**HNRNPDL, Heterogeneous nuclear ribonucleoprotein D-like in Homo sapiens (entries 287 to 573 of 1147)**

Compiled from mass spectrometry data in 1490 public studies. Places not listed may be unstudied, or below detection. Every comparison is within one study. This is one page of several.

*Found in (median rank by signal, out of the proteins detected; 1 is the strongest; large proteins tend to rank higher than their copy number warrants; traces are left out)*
- spleen	#340 of 3200 (1 study)
- pancreatic cancer cells	#480 of 6300 (3 studies, 140 to 1100)
- MDA-MB-231-LM2 cells	#450 of 5600 (1 study)
- K029A cells	#490 of 6600 (1 study)
- A549-ACE2 cells	#460 of 5700 (3 studies, 250 to 1400)
- SW620 cells	#430 of 5000 (6 studies, 120 to 550)
- skin tumor	#360 of 3500 (2 studies, 290 to 430)
- teratoma	#360 of 3400 (1 study)
- HFFF2 cells (Homo sapiens with Human betaherpesvirus 5)	#510 of 6800 (1 study)
- HPNE cells	#430 of 4900 (1 study)
- HFFF-TERT fibroblasts	#510 of 6900 (2 studies, 340 to 680)
- NB4 cells	#430 of 4900 (2 studies, 340 to 530)
- HepAD38 cells	#410 of 4400 (1 study)
- VM-Cub-1 cells	#300 of 2400 (1 study)
- HK-2 cells	#420 of 4600 (2 studies, 210 to 640)
- head and neck squamous cell carcinoma tumor	#600 of 9200 (1 study)
- blood outgrowth endothelial cells	#570 of 8300 (1 study)
- SW480 and SW620 cells	#380 of 3700 (1 study)
- stem cell-derived cerebral organoids	#470 of 5600 (1 study)
- iPSC-derived macrophages	#420 of 4500 (4 studies, 130 to 780)
- KMS-34 cells	#430 of 4700 (1 study)
- patient-derived glioblastoma cells	#400 of 4100 (1 study)
- MEL202 R625G-DEG cells	#560 of 7900 (1 study)
- NALM-6 cells	#570 of 8100 (1 study)
- 1411H cells	#290 of 2100 (1 study)
- fibroblasts (Homo sapiens with Murine respirovirus)	#540 of 7300 (1 study)
- liver sinusoidal endothelial cells	#520 of 6800 (1 study)
- gastric tumor stroma	#250 of 1500 (1 study)
- pheochromocytoma cells	#380 of 3600 (1 study)
- H4 cells	#460 of 5100 (1 study)
- anterior lens capsule	#480 of 5500 (1 study)
- HT-1080 cells	#460 of 5000 (5 studies, 260 to 630)
- PLB-985 cells	#500 of 5900 (1 study)
- neuroepithelial stem cells	#370 of 3200 (1 study)
- pancreatic cancer cell lines	#390 of 3500 (1 study)
- MV4-11 cells	#540 of 6700 (5 studies, 150 to 1200)
- ventricular zone	#330 of 2600 (1 study)
- brainstem organoids	#360 of 3000 (1 study)
- T cells	#400 of 3700 (7 studies, 90 to 1400)
- A549 cells (Homo sapiens with Influenza B virus)	#480 of 5300 (1 study)
- LM3 cells	#480 of 5300 (1 study)
- 451Lu cells	#420 of 4000 (1 study)
- thymus	#370 of 3100 (1 study)
- ChiPS4 cells	#420 of 3900 (1 study)
- SK-N-BE(2) cells (Homo sapiens with Human alphaherpesvirus 3)	#500 of 5600 (1 study)
- cortical organoids	#470 of 4800 (5 studies, 410 to 580)
- CaOV3 cells	#480 of 5000 (1 study)
- peripheral blood leukocytes	#430 of 4100 (1 study)
- SK-N-SH cells	#390 of 3300 (1 study)
- regulatory T cells	#380 of 3100 (1 study)
- 22Rv1 cells	#490 of 5100 (9 studies, middle half 290 to 620)
- PL-21 cells	#520 of 5700 (1 study)
- metastatic pancreatic ductal adenocarcinoma tumor	#570 of 7000 (1 study)
- aortic endothelial cells	#540 of 6100 (2 studies, 320 to 760)
- U-87 MG cells	#500 of 5200 (4 studies, 150 to 730)
- UT-7 cells	#530 of 5900 (1 study)
- Ramos cells	#460 of 4500 (5 studies, 160 to 1900)
- testicular peritubular cells	#350 of 2600 (2 studies, 310 to 390)
- RD cells (Homo sapiens with Enterovirus A71)	#350 of 2600 (1 study)
- memory T cells	#520 of 5500 (1 study)
- neuroblastoma cells	#360 of 2700 (2 studies, 310 to 420)
- mature monocyte-derived dendritic cells (Homo sapiens with human herpesvirus 1)	#430 of 3800 (1 study)
- BEAS-2B cells	#500 of 5100 (2 studies, 240 to 760)
- HFFF2 cells	#570 of 6700 (1 study)
- SK-N-SH cells (Homo sapiens with Japanese encephalitis virus)	#400 of 3200 (1 study)
- JJN-3 cells	#650 of 8400 (1 study)
- bile duct	#370 of 2800 (2 studies, 220 to 530)
- HUVEC	#560 of 6300 (6 studies, 220 to 930)
- CD3+ T cells	#400 of 3100 (1 study)
- fibroblasts	#540 of 5700 (6 studies, 75 to 610)
- HaCaT cells (Homo sapiens with Human alphaherpesvirus 1)	#540 of 5800 (1 study)
- SK-MEL-239 cells	#490 of 4700 (1 study)
- NCH82 cells	#370 of 2600 (1 study)
- WM-266-4 cells	#360 of 2500 (1 study)
- MOLM-13 cells	#500 of 4800 (4 studies, 170 to 700)
- OVCAR-8 cells	#460 of 4100 (2 studies, 430 to 500)
- A549 cells (Homo sapiens with Severe acute respiratory syndrome coronavirus 2)	#460 of 4100 (4 studies, 410 to 600)
- jejunal enteroids	#590 of 6700 (1 study)
- HCT116 cells	#520 of 5100 (34 studies, middle half 400 to 590)
- KM12 cells	#540 of 5500 (2 studies, 340 to 740)
- intestine	#340 of 2200 (1 study)
- SK-OV-3 cells	#430 of 3400 (6 studies, 190 to 690)
- dentate gyrus	#510 of 4900 (1 study)
- neural stem cell spheroids	#380 of 2600 (1 study)
- MAST109 cells	#680 of 8700 (1 study)
- MO3.13 cells	#320 of 1800 (4 studies, 200 to 440)
- pericytes	#600 of 6500 (1 study)
- NCI-H1650 cells	#430 of 3300 (1 study)
- Huh7 cells (Homo sapiens with Poliovirus)	#320 of 1800 (1 study)
- MDA-MB-231 cells	#480 of 4100 (40 studies, middle half 310 to 640)
- MDA-MB-468 cells	#560 of 5600 (5 studies, 310 to 830)
- LM2 cells	#640 of 7400 (1 study)
- amniotic fluid cells	#390 of 2700 (1 study)
- LNCaP-abl cells	#330 of 1900 (1 study)
- Caco-2 cells (Homo sapiens with Severe acute respiratory syndrome coronavirus 2)	#540 of 5100 (4 studies, 340 to 740)
- iPSC-derived astrocytes	#620 of 6800 (4 studies, 410 to 790)
- circulating osteoprogenitor cells	#400 of 2900 (1 study)
- conventional CD4+ T cells	#410 of 3000 (1 study)
- SK-N-SH cells (Homo sapiens with West Nile virus)	#430 of 3200 (1 study)
- pancreatic β-like cell spheroids	#370 of 2400 (1 study)
- naive T cells	#560 of 5400 (1 study)
- MUTZ-3 cells	#490 of 4200 (1 study)
- AGS cells	#560 of 5300 (3 studies, 390 to 740)
- iPSC-derived myoblasts	#580 of 5700 (1 study)
- transplanted colon organoids	#530 of 4700 (1 study)
- iPSC-derived midbrain dopaminergic neurons	#630 of 6800 (2 studies, 580 to 680)
- HCA2 fibroblasts	#340 of 2000 (1 study)
- MIA PaCa-2 cells	#540 of 5000 (12 studies, middle half 450 to 670)
- BPH1 cells	#310 of 1600 (1 study)
- bone marrow	#480 of 3800 (2 studies, 140 to 820)
- HEK293T cells (Homo sapiens with Severe acute respiratory syndrome coronavirus 2)	#560 of 5200 (1 study)
- articular chondrocytes	#660 of 7200 (1 study)
- OKF6/TERT1 cells	#500 of 4100 (1 study)
- Mast97 cells	#730 of 8700 (1 study)
- Purkinje cells	#460 of 3400 (1 study)
- KBM-7 cells	#680 of 7500 (1 study)
- SeAx cells	#460 of 3500 (1 study)
- Flp-In T-REx 293 cells	#720 of 8300 (1 study)
- mature monocyte-derived dendritic cells (Homo sapiens with human herpesvirus 2)	#490 of 3800 (1 study)
- thoracic aorta	#650 of 6800 (1 study)
- C-33 A cells	#290 of 1400 (1 study)
- AsPC-1 cells	#500 of 4000 (3 studies, 220 to 840)
- cartilage chondrocytes	#450 of 3100 (1 study)
- NCI-H23 cells	#620 of 6100 (2 studies, 320 to 920)
- oral squamous cell carcinoma	#540 of 4600 (1 study)
- luminal progenitor cells	#620 of 5800 (1 study)
- motor cortex	#450 of 3000 (1 study)
- enteroids	#650 of 6300 (1 study)
- Huh7 cells (Homo sapiens with Zika virus)	#350 of 1800 (1 study)
- RPE1 cells	#450 of 3000 (5 studies, 360 to 810)
- monocyte-derived mature dendritic cells	#510 of 3900 (1 study)
- SW1710 cells	#410 of 2500 (1 study)
- mature monocyte-derived dendritic cells	#510 of 3800 (1 study)
- HEK293A cells	#540 of 4400 (1 study)
- NCI-H1975 cells	#610 of 5500 (2 studies, 300 to 930)
- monocyte-derived mature dendritic cells (Homo sapiens with Human alphaherpesvirus 1)	#520 of 3900 (1 study)
- aortic valve	#510 of 3800 (1 study)
- Huh7 cells (Homo sapiens with Dengue virus)	#360 of 1800 (1 study)
- U1 cells (Homo sapiens with Human immunodeficiency virus 1)	#670 of 6400 (1 study)
- colorectal cancer organoids	#660 of 6200 (3 studies, 470 to 1100)
- A431 cells	#650 of 6200 (4 studies, 100 to 910)
- RPTEC/TERT1 cells	#480 of 3300 (2 studies, 450 to 520)
- OE33 cells	#570 of 4600 (2 studies, 470 to 660)
- mesangial cells	#690 of 6800 (1 study)
- Huh7 cells (Homo sapiens with SARS coronavirus)	#680 of 6500 (1 study)
- A549 cells (Homo sapiens with Human adenovirus C serotype 5)	#630 of 5600 (1 study)
- monocyte-derived mature dendritic cells (Homo sapiens with Human alphaherpesvirus 2)	#530 of 3900 (1 study)
- MCF10A cells	#570 of 4500 (10 studies, middle half 470 to 690)
- ARPE-19 cells	#690 of 6600 (2 studies, 440 to 930)
- PC-3 and PC-3M cells	#430 of 2600 (1 study)
- A-498 cells	#620 of 5300 (2 studies, 540 to 700)
- HFF-1 cells (Homo sapiens with Human betaherpesvirus 5)	#610 of 5100 (1 study)
- N/TERT keratinocytes	#580 of 4700 (1 study)
- Expi293F cells	#500 of 3400 (1 study)
- LNCaP cells	#600 of 5000 (8 studies, middle half 560 to 890)
- blastocyst	#660 of 5800 (1 study)
- hepatic stellate cells	#690 of 6400 (1 study)
- H1792 cells	#470 of 2900 (1 study)
- tumor-associated macrophages	#590 of 4700 (2 studies, 160 to 1000)
- glioblastoma stem cells	#470 of 2900 (2 studies, 380 to 570)
- MDA-MB-436 cells	#360 of 1600 (1 study)
- renal proximal tubular epithelial cells (Homo sapiens with BK polyomavirus)	#760 of 7500 (1 study)
- BJ-5ta cells	#710 of 6400 (1 study)
- nasal epithelium ALI culture	#580 of 4300 (1 study)
- induced regulatory T cells	#520 of 3500 (1 study)
- nasal epithelium ALI culture (Homo sapiens with Severe acute respiratory syndrome coronavirus 2)	#580 of 4300 (1 study)
- JSQ-3 cells	#510 of 3300 (1 study)
- trigeminal ganglion	#420 of 2300 (1 study)
- PANC-1 and stellate cell co-culture	#420 of 2200 (1 study)
- DKFZ-BT40 cells	#670 of 5600 (1 study)
- mesenchymal stem cells	#620 of 4800 (4 studies, 410 to 970)
- renal proximal tubular epithelial cells	#780 of 7500 (1 study)
- prostate	#450 of 2500 (3 studies, 200 to 740)
- bone marrow mesenchymal stromal cells	#620 of 4800 (2 studies, 360 to 890)
- H226 cells	#500 of 3100 (1 study)
- adrenal gland	#720 of 6300 (3 studies, 180 to 1800)
- pancreatic tumor epithelium	#510 of 3200 (1 study)
- cancer cell lines	#760 of 6900 (2 studies, 400 to 1100)
- A431/CCKBR cells	#540 of 3500 (1 study)
- WM239A cells	#770 of 7200 (1 study)
- GP2d cells	#720 of 6200 (1 study)
- synovial fibroblasts	#590 of 4100 (2 studies, 310 to 860)
- WPMY-1 cells	#510 of 3100 (1 study)
- activated CD4+ T cells	#540 of 3400 (1 study)
- MDA-MB-435 cells	#420 of 2000 (1 study)
- lung tumor	#640 of 4700 (5 studies, 550 to 990)
- PC-3 cells	#710 of 5800 (10 studies, middle half 410 to 880)
- dermal lymphatic endothelial cells	#640 of 4600 (1 study)
- meibomian gland carcinoma cells	#570 of 3800 (1 study)
- intestinal epithelial cell monolayers	#700 of 5500 (1 study)
- pancreatic tumor	#670 of 5100 (4 studies, 440 to 1500)
- umbilical vein endothelial cells	#600 of 4100 (6 studies, 330 to 740)
- HL-60 cells	#640 of 4600 (6 studies, 300 to 2200)
- NCI-H1568 cells	#800 of 7200 (1 study)
- exocrine pancreas	#720 of 5800 (2 studies, 280 to 1200)
- mural thrombus	#400 of 1700 (1 study)
- Patu-T cells	#500 of 2800 (1 study)
- SQ20B cells	#540 of 3200 (1 study)
- SK-N-BE(2) cells	#770 of 6600 (2 studies, 420 to 1100)
- QH cells	#570 of 3500 (1 study)
- HaCaT cells	#460 of 2300 (10 studies, middle half 320 to 520)
- dorsolateral prefrontal cortex	#520 of 2800 (1 study)
- midbrain organoids	#640 of 4400 (2 studies, 460 to 820)
- triple-negative breast cancer cells	#460 of 2300 (1 study)
- VCaP cells	#820 of 7100 (1 study)
- SK-MEL-28 cells	#820 of 7000 (2 studies, 740 to 900)
- MCF7 cells	#640 of 4200 (36 studies, middle half 400 to 850)
- alveolar type 2 epithelial cells	#500 of 2600 (1 study)
- A549 cells (Homo sapiens with Simian adenovirus Y25 with Severe acute respiratory syndrome coronavirus 2)	#780 of 6400 (1 study)
- ACHN cells	#570 of 3400 (1 study)
- Huh7 cells (Homo sapiens with MERS coronavirus)	#810 of 6900 (1 study)
- glioblastoma	#560 of 3200 (7 studies, 300 to 1500)
- KM12C cells	#810 of 6800 (1 study)
- ovarian carcinoma	#660 of 4400 (1 study)
- urinary bladder	#550 of 3100 (2 studies, 270 to 830)
- ovarian tumor	#850 of 7300 (3 studies, 620 to 880)
- dermal fibroblasts	#730 of 5300 (10 studies, middle half 320 to 1000)
- trophoblast stem cells	#660 of 4400 (1 study)
- glioblastoma tumor	#560 of 3100 (1 study)
- pancreatic stellate cells	#510 of 2600 (2 studies, 440 to 580)
- H1975 cells	#550 of 3000 (1 study)
- chorionic villi	#390 of 1500 (1 study)
- SiHa cells	#380 of 1400 (1 study)
- decidua	#440 of 1900 (1 study)
- Kasumi-1 cells	#710 of 5000 (2 studies, 430 to 990)
- breast cell lines	#490 of 2300 (1 study)
- KCNR cells	#940 of 8700 (1 study)
- femoral artery	#610 of 3600 (1 study)
- DKFZ-BT66 cells	#770 of 5700 (1 study)
- THP-1 cells (Homo sapiens with Semliki Forest virus)	#720 of 4900 (1 study)
- RERF-LC-KJ cells	#580 of 3300 (1 study)
- SKOV3-IP1 cells	#820 of 6300 (1 study)
- 786-O cells	#450 of 1900 (2 studies, 440 to 460)
- pancreatic islets	#710 of 4700 (3 studies, 610 to 770)
- RCC4 cells	#830 of 6300 (1 study)
- HPAC cells	#510 of 2400 (3 studies, 76 to 680)
- SW48 cells	#610 of 3400 (1 study)
- endothelial cells	#540 of 2700 (2 studies, 140 to 940)
- jejunal mucosa	#840 of 6400 (1 study)
- SW480 cells	#840 of 6500 (9 studies, middle half 580 to 940)
- BT-549 cells	#810 of 5900 (4 studies, 530 to 1000)
- monocytes	#570 of 2900 (4 studies, 220 to 1400)
- GSC456 glioblastoma stem cells	#880 of 7000 (1 study)
- LN-18 cells	#500 of 2300 (1 study)
- ECRF24 cells	#610 of 3300 (1 study)
- Caco-2 cells	#710 of 4500 (7 studies, 280 to 1900)
- SUP-T1 cells	#550 of 2700 (2 studies, 400 to 700)
- iPS cells	#620 of 3400 (5 studies, 250 to 1000)
- Ewing sarcoma cells	#910 of 7300 (1 study)
- LS1034 cells	#950 of 7900 (1 study)
- EGI-1 cells	#820 of 5800 (1 study)
- frontal cortex	#650 of 3700 (5 studies, 520 to 1800)
- HFF-1 cells	#740 of 4700 (4 studies, 460 to 930)
- peripheral blood mononuclear cells	#830 of 5900 (5 studies, 210 to 2000)
- high-grade glioma	#630 of 3500 (2 studies, 420 to 840)
- NCI-H2030 cells	#810 of 5600 (2 studies, 630 to 1000)
- giant cell tumor of bone cells	#910 of 7000 (1 study)
- OE19 cells	#620 of 3200 (1 study)
- BT-20 cells	#840 of 6000 (2 studies, 660 to 1000)
- seminal vesicle	#460 of 1800 (1 study)
- SNU-387 cells	#870 of 6300 (2 studies, 480 to 1200)
- olfactory neuroepithelial cells	#590 of 2900 (1 study)
- primary hepatocytes	#800 of 5400 (2 studies, 400 to 1200)
- occipital cortex	#680 of 3800 (1 study)
- 143B cells	#740 of 4500 (1 study)
- Huh1 cells	#850 of 5900 (2 studies, 390 to 1300)
- umbilical cord blood	#520 of 2200 (1 study)
- blood serum	#400 of 1300 (1 study)
- 92-1 cells	#600 of 2900 (1 study)
- SCaBER cells	#820 of 5400 (1 study)
- KM12SM cells	#910 of 6700 (1 study)
- THP-1 cells (Homo sapiens with Mycobacterium marinum)	#620 of 3100 (1 study)
- pleura	#830 of 5500 (1 study)
- kidney tubulointerstitium	#920 of 6800 (1 study)
- breast tumor	#680 of 3700 (8 studies, middle half 540 to 780)
- infrarenal aorta	#540 of 2300 (1 study)
- PSN1 cells	#1100 of 8900 (1 study)
- RMG-1 cells	#570 of 2500 (1 study)
- MCF7 and T47D cells	#980 of 7400 (1 study)
- H1944 cells	#590 of 2700 (1 study)
- SGBS preadipocytes	#580 of 2600 (1 study)
- Calu-3 cells (Homo sapiens with Severe acute respiratory syndrome coronavirus 2)	#980 of 7400 (4 studies, 520 to 1400)
- Hep3B2.1-7 cells	#930 of 6600 (1 study)
- 2102Ep cells	#650 of 3200 (1 study)
- melanoma tumor	#600 of 2700 (1 study)
- IMR-90 cells	#990 of 7500 (1 study)
- C1R cells	#540 of 2200 (1 study)